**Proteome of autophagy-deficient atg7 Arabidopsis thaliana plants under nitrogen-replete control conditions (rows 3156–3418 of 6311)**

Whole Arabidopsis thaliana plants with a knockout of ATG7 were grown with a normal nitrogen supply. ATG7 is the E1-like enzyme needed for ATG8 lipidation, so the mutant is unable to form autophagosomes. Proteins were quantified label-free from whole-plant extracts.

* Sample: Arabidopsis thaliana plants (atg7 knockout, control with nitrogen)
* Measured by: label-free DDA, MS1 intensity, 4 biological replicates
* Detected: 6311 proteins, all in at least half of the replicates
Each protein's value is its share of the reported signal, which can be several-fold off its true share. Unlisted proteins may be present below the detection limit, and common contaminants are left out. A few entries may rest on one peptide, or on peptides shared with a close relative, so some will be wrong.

Rank	Gene name	Protein	Amount (ppm)
3156	At1g44770	At1g44770	14
3157	EXPA3	Expansin-A3	14
3158	DCP5	Protein decapping 5	13
3159	AT1G05240.1	Pathogenesis related 9	13
3160	At5g42250	Alcohol dehydrogenase-like 7	13
3161	PRA1F3	PRA1 family protein F3	13
3162	LIP2	Octanoyltransferase LIP2, mitochondrial	13
3163	SDF2	Stromal cell-derived factor 2-like protein	13
3164	At1g22330	RRM domain-containing protein	13
3165	At5g25770	Alpha/beta-Hydrolases superfamily protein	13
3166	HCF244	Protein HIGH CHLOROPHYLL FLUORESCENCE PHENOTYPE 244, chloroplastic	13
3167	At4g34215	Probable carbohydrate esterase At4g34215	13
3168	UBA2A	UBP1-associated protein 2A	13
3169	PAO5	Probable polyamine oxidase 5	13
3170	ABA2	Xanthoxin dehydrogenase	13
3171	RPA2A	Replication protein A 32 kDa subunit A	13
3172	AT1G04530.1	tetratricopeptide repeat 4	13
3173	VPS15	Serine/threonine-protein kinase VPS15	13
3174	RABA1C	Ras-related protein RABA1c	13
3175	FATA	Oleoyl-acyl carrier protein thioesterase 1, chloroplastic	13
3176	PSA2	Protein PHOTOSYSTEM I ASSEMBLY 2, chloroplastic	13
3177	ACR3	ACT domain-containing protein ACR3	13
3178	At3g15810	Protein LURP-one-related 12	13
3179	PRMT14	Probable histone-arginine methyltransferase 1.4	13
3180	GPP1	(DL)-glycerol-3-phosphatase 1, mitochondrial	13
3181	At3g02420	AT3g02420/F16B3_5	13
3182	At4g14930	(thale cress) hypothetical protein	13
3183	AT5G06260.1	oxidation resistance 3	13
3184	At1g05720	Selenoprotein F	13
3185	SPT6	Transcription elongation factor SPT6 homolog	13
3186	SAL3	Probable 3'(2'),5'-bisphosphate nucleotidase 3	13
3187	At3g07300	Translation initiation factor eIF2B subunit beta	13
3188	ALY4	THO complex subunit 4D	13
3189	At1g30820	CTP synthase 1	13
3190	SEC221	25.3 kDa vesicle transport protein SEC22-1	13
3191	APL2	Glucose-1-phosphate adenylyltransferase large subunit 2, chloroplastic	13
3192	PGIP1	Polygalacturonase inhibitor 1	13
3193	At1g10580	Pre-mRNA-processing factor 17	13
3194	CPK11	Calcium-dependent protein kinase 11	13
3195	At4g05400	At4g05400	13
3196	ATS3A	Embryo-specific protein ATS3A	13
3197	TSB2	Tryptophan synthase beta chain 2, chloroplastic	13
3198	At5g42770	(thale cress) hypothetical protein	13
3199	At1g58270	Expressed protein	13
3200	TOPP8	Serine/threonine-protein phosphatase PP1 isozyme 8	13
3201	AT4G29260.1	Vegetative Storage Protein 3	13
3202	GEM	GLABRA2 expression modulator	13
3203	TENA_E	Bifunctional TENA-E protein	13
3204	At1g36280	Adenylosuccinate lyase	13
3205	MPPalpha2	Probable mitochondrial-processing peptidase subunit alpha-2, chloroplastic/mitochondrial	13
3206	ACA8	Calcium-transporting ATPase 8, plasma membrane-type	13
3207	At4g18030	Probable methyltransferase PMT14	13
3208	AGD7	ADP-ribosylation factor GTPase-activating protein AGD7	13
3209	RABG3A	Ras-related protein RABG3a	13
3210	NUDT20	Nudix hydrolase 20, chloroplastic	13
3211	CXE13	Probable carboxylesterase 13	13
3212	ATG8D	Autophagy-related protein 8d	13
3213	RPS9M	Small ribosomal subunit protein uS9m	13
3214	MIK2	MDIS1-interacting receptor like kinase 2	13
3215	FD1	Ferredoxin-1, chloroplastic	13
3216	At1g30910	MOSC domain-containing protein	13
3217	AVPL1	Pyrophosphate-energized membrane proton pump 2	13
3218	PHYB	Phytochrome B	13
3219	PAF2	Proteasome subunit alpha type-1-B	13
3220	At3g50520	Phosphoglycerate mutase-like protein 4	13
3221	CXE4	Probable carboxylesterase 4, mitochondrial	13
3222	SMT3	24-methylenesterol C-methyltransferase 3	13
3223	At3g18240	Small ribosomal subunit protein mS35 mitochondrial conserved domain-containing protein	13
3224	At1g21670	(thale cress) hypothetical protein	13
3225	RKL1	Probable inactive receptor kinase At1g48480	13
3226	At2g22230	3-hydroxyacyl-[acyl-carrier-protein] dehydratase	13
3227	JAL5	Jacalin-related lectin 5	13
3228	RGTB1	Geranylgeranyl transferase type-2 subunit beta 1	13
3229	PUX8	Plant UBX domain-containing protein 8	13
3230	FDC2	Ferredoxin C 2, chloroplastic	13
3231	SAE2	SUMO-activating enzyme subunit 2	13
3232	TPS30	Terpenoid synthase 30	13
3233	CML49	Probable calcium-binding protein CML49	13
3234	VPS45	Vacuolar protein sorting-associated protein 45 homolog	13
3235	TRX4	Thioredoxin H4	13
3236	AT5G43400.1		13
3237	ACLA-2	ATP-citrate synthase alpha chain protein 2	13
3238	At4g29270	Acid phosphatase	13
3239	SCPL11	Serine carboxypeptidase-like 11	13
3240	At3g15410	Leucine-rich repeat (LRR) family protein	13
3241	MAPDA	N6-mAMP deaminase	13
3242	CHMP1B	ESCRT-related protein CHMP1B	12
3243	At1g60000	AT1G60000 protein	12
3244	SWA2	Protein SLOW WALKER 2	12
3245	BRIX1-2	Ribosome biogenesis protein BRX1 homolog 2	12
3246	NOP5-1	Probable nucleolar protein 5-1	12
3247	CDC73	Protein CDC73 homolog	12
3248	TIC20-II	Protein TIC 20-II, chloroplastic	12
3249	RPL12C	Large ribosomal subunit protein uL11x	12
3250	At5g16040	At5g16040	12
3251	At1g76760	Thioredoxin Y1, chloroplastic	12
3252	At4g31530	Relaxation of qH	12
3253	PHOX3	Protein PHOX3	12
3254	At3g19240	DEFECTIVE EMBRYO AND MERISTEMS 2	12
3255	NUDT19	Nudix hydrolase 19, chloroplastic	12
3256	LDOX	Leucoanthocyanidin dioxygenase	12
3257	At3g26460	Major latex protein-like	12
3258	At4g25900	glucose-6-phosphate 1-epimerase	12
3259	STR4	Rhodanese-like domain-containing protein 4, chloroplastic	12
3260	At4g34150	At4g34150	12
3261	ETFA	Electron transfer flavoprotein subunit alpha, mitochondrial	12
3262	PPD1	PsbP domain-containing protein 1, chloroplastic	12
3263	PDS	15-cis-phytoene desaturase, chloroplastic/chromoplastic	12
3264	ARD4	Acireductone dioxygenase 4	12
3265	PME17	Probable pectinesterase/pectinesterase inhibitor 17	12
3266	RTNLB5	Reticulon-like protein B5	12
3267	ANNAT7	Annexin D7	12
3268	At1g66080	HIKESHI-like, HIKESHI-LIKE PROTEIN1	12
3269	GASA1	Gibberellin-regulated protein 1	12
3270	RPL21M	Large ribosomal subunit protein bL21m	12
3271	At1g69460	Transmembrane emp24 domain-containing protein p24delta10	12
3272	OBAP2A	Oil body-associated protein 2A	12
3273	RPT4B	26S proteasome regulatory subunit S10B homolog B	12
3274	At3g12760	Defective in cullin neddylation protein	12
3275	PAP4	Purple acid phosphatase 4	12
3276	BGAL9	Beta-galactosidase 9	12
3277	SSL10	Protein STRICTOSIDINE SYNTHASE-LIKE 10	12
3278	MIND1	Septum site-determining protein minD homolog, chloroplastic	12
3279	ALDH22A1	Aldehyde dehydrogenase 22A1	12
3280	CTPA2	Carboxyl-terminal-processing peptidase 2, chloroplastic	12
3281	NAGLU	Alpha-N-acetylglucosaminidase	12
3282	CHI3	Probable chalcone--flavanone isomerase 3	12
3283	At3g49140	Uncharacterized protein At3g49140	12
3284	DPL1	Sphingosine-1-phosphate lyase	12
3285	At4g04320	Malonyl-CoA decarboxylase family protein	12
3286	AT5G36080.1		12
3287	DHDPS1	4-hydroxy-tetrahydrodipicolinate synthase 1, chloroplastic	12
3288	At3g08960	ARM repeat superfamily protein	12
3289	At5g41770	Crooked neck protein, putative / cell cycle protein	12
3290	TOM20-3	Mitochondrial import receptor subunit TOM20-3	12
3291	At1g66520	pigment defective 194	12
3292	At1g12010	1-aminocyclopropane-1-carboxylate oxidase 3	12
3293	AT5G42150.1		12
3294	PSD	Exportin-T	12
3295	RHON1	Rho-N domain-containing protein 1, chloroplastic	12
3296	At5g18400	Anamorsin homolog	12
3297	At5g60460	Protein transport protein Sec61 subunit beta	12
3298	PRA1B1	PRA1 family protein B1	12
3299	RPS11B	Small ribosomal subunit protein uS17y	12
3300	At4g24350	Phosphorylase superfamily protein	12
3301	At1g66130	NAD(P)-binding Rossmann-fold superfamily protein	12
3302	At3g13060	evolutionarily conserved C-terminal region 5	12
3303	MRL1	Pentatricopeptide repeat-containing protein MRL1, chloroplastic	12
3304	At4g36750	Probable NAD(P)H dehydrogenase (quinone) FQR1-like 2	12
3305	At4g15640	Adenylyl cyclase	12
3306	RH12	DEAD-box ATP-dependent RNA helicase 12	12
3307	HAG2	Histone acetyltransferase type B catalytic subunit	12
3308	RPL2-N	Large ribosomal subunit protein uL2mz, N-terminal part	12
3309	MOR1	Protein MOR1	12
3310	BCB	Blue copper protein	12
3311	At3g09250	Nuclear transport factor 2 (NTF2) family protein	12
3312	PAP9	Probable plastid-lipid-associated protein 9, chloroplastic	12
3313	At4g33400	DEFECTIVE EMBRYO AND MERISTEMS 1	12
3314	SDP6	Glycerol-3-phosphate dehydrogenase SDP6, mitochondrial	12
3315	At2g20020	CRS2-associated factor 1, chloroplastic	12
3316	RS31	Serine/arginine-rich splicing factor RS31	12
3317	At1g47730	Putative F-box protein At1g47730	11
3318	ZFWD2	Zinc finger CCCH domain-containing protein 63	11
3319	GAUT9	Probable galacturonosyltransferase 9	11
3320	ABCI21	ABC transporter I family member 21	11
3321	MOS11	Protein MODIFIER OF SNC1 11	11
3322	FOLB2	Dihydroneopterin aldolase 2	11
3323	ORRM6	Organelle RRM domain-containing protein 6, chloroplastic	11
3324	TIM50	Mitochondrial import inner membrane translocase subunit TIM50	11
3325	AAPT1	Choline/ethanolaminephosphotransferase 1	11
3326	At5g65840	Thioredoxin superfamily protein	11
3327	SCAMP4	Secretory carrier-associated membrane protein 4	11
3328	OEP37	Outer envelope pore protein 37, chloroplastic	11
3329	At5g42570	Endoplasmic reticulum transmembrane protein	11
3330	At3g07690	Glycerol-3-phosphate dehydrogenase [NAD(+)] At3g07690, cytosolic	11
3331	At5g12240	unknown protein	11
3332	At4g22285	Ubiquitin C-terminal hydrolases superfamily protein	11
3333	At3g07140	GPI transamidase component Gpi16 subunit family protein	11
3334	EXO84B	Exocyst complex component EXO84B	11
3335	At1g73110	Ribulose bisphosphate carboxylase/oxygenase activase, chloroplastic	11
3336	FMOGS-OX4	Flavin-containing monooxygenase FMO GS-OX4	11
3337	ALA3	Phospholipid-transporting ATPase 3	11
3338	BDX	Protein BIIDXI	11
3339	TOL6	TOM1-like protein 6	11
3340	TKPR2	Tetraketide alpha-pyrone reductase 2	11
3341	At2g19680	Copia-like retroelement pol polyprotein	11
3342	OBGL	GTP-binding protein OBGC, chloroplastic	11
3343	HOP3	Hsp70-Hsp90 organizing protein 3	11
3344	REIL1	Cytoplasmic 60S subunit biogenesis factor REI1 homolog 1	11
3345	TPS8	Probable alpha,alpha-trehalose-phosphate synthase [UDP-forming] 8	11
3346	MTP12	Metal tolerance protein 12	11
3347	RPL39A	Large ribosomal subunit protein eL39z/eL39x	11
3348	SGT1A	Protein SGT1 homolog A	11
3349	IPS2	Inositol-3-phosphate synthase isozyme 2	11
3350	ROSY1	MD-2-related lipid-recognition protein ROSY1	11
3351	FD2	Ferredoxin-2, chloroplastic	11
3352	LRX3	Leucine-rich repeat extensin-like protein 3	11
3353	LYM2	LysM domain-containing GPI-anchored protein 2	11
3354	CB5-A	Cytochrome b5 isoform A	11
3355	OTU5	OVARIAN TUMOR DOMAIN-containing deubiquitinating enzyme 5	11
3356	INVB	Probable alkaline/neutral invertase B	11
3357	At1g48090	Calcium-dependent lipid-binding family protein	11
3358	AT2G17930.1		11
3359	At5g03430	FAD synthase	11
3360	At5g55530	(thale cress) hypothetical protein	11
3361	At3g03320	ASCH domain-containing protein	11
3362	UPL6	E3 ubiquitin-protein ligase UPL6	11
3363	SDR	Tropinone reductase homolog At2g29360	11
3364	SVR1	Putative ribosomal large subunit pseudouridine synthase SVR1, chloroplastic	11
3365	At4g37920	Uncharacterized protein At4g37920	11
3366	CPSF160	Cleavage and polyadenylation specificity factor subunit 1	11
3367	At2g32150	XMP-specific phosphatase	11
3368	CKS2	Cyclin-dependent kinases regulatory subunit 2	11
3369	AT4G10060.2	GlcCer-degrading enzyme (glucosylceramidase) 3	11
3370	At5g44730	(thale cress) hypothetical protein	11
3371	At5g42220	AT5g42220/K5J14_2	11
3372	CID3	Polyadenylate-binding protein-interacting protein 3	11
3373	At1g15790	F7H2.13 protein	11
3374	FIS1A	Mitochondrial fission 1 protein A	11
3375	RBX1A	RING-box protein 1a	11
3376	At1g65010	Putative WEB family protein At1g65010, chloroplastic	11
3377	ECT3	YTH domain-containing protein ECT3	11
3378	At1g64650	Molybdate-anion transporter	11
3379	ndhJ	NAD(P)H-quinone oxidoreductase subunit J, chloroplastic	11
3380	At4g12070	Uncharacterized protein At4g12070/F16J13_140	11
3381	CPFTSY	Cell division protein FtsY homolog, chloroplastic	11
3382	RER1B	Protein RER1B	11
3383	At3g20800	Cell differentiation protein RCD1 homolog	11
3384	At1g33780	Electron transporter, putative (DUF179)	11
3385	UPF3	Regulator of nonsense transcripts UPF3	11
3386	FKBP18	Peptidyl-prolyl cis-trans isomerase FKBP18, chloroplastic	11
3387	HST1	Protein HASTY 1	11
3388	At4g22300	Probable carboxylesterase SOBER1-like	11
3389	UKL4	Uridine kinase-like protein 4	11
3390	KINB2	SNF1-related protein kinase regulatory subunit beta-2	11
3391	PDCB1	PLASMODESMATA CALLOSE-BINDING PROTEIN 1	11
3392	SCPL35	Serine carboxypeptidase-like 35	11
3393	At5g64030	Probable methyltransferase PMT26	11
3394	At3g02490	Pentatricopeptide repeat-containing protein At3g02490, mitochondrial	11
3395	NIT2	Nitrilase 2	11
3396	At2g03420	Uncharacterized protein At2g03420	11
3397	KEU	SNARE-interacting protein KEULE	11
3398	CPSF73-I	Cleavage and polyadenylation specificity factor subunit 3-I	11
3399	GPAT4	Glycerol-3-phosphate 2-O-acyltransferase 4	11
3400	PRS5	Ribose-phosphate pyrophosphokinase 5, chloroplastic	11
3401	At5g24165	(thale cress) hypothetical protein	11
3402	At3g15610	Serine-threonine kinase receptor-associated protein	11
3403	At3g59040	Pentatricopeptide repeat-containing protein At3g59040	11
3404	AT3G12915.1	Ribosomal protein S5/Elongation factor G/III/V family protein	11
3405	EAF1A	Chromatin modification-related protein EAF1 A	11
3406	At5g14540	AT5G14540 protein	10
3407	At5g10740	Probable protein phosphatase 2C 69	10
3408	At3g51660	MIF/D-DT-like 3	10
3409	At3g03070	NADH dehydrogenase [ubiquinone] iron-sulfur protein 6, mitochondrial	10
3410	At1g21350	At1g21350	10
3411	RD19A	Cysteine protease RD19A	10
3412	At1g52600	Signal peptidase complex catalytic subunit SEC11	10
3413	PTAC5	Protein disulfide isomerase pTAC5, chloroplastic	10
3414	RH47	DEAD-box ATP-dependent RNA helicase 47, mitochondrial	10
3415	At3g26760	Alcohol dehydrogenase-like protein	10
3416	PIP2-3	Aquaporin PIP2-3	10
3417	ABCC3	ABC transporter C family member 3	10
3418	PAE3	Pectin acetylesterase 3	10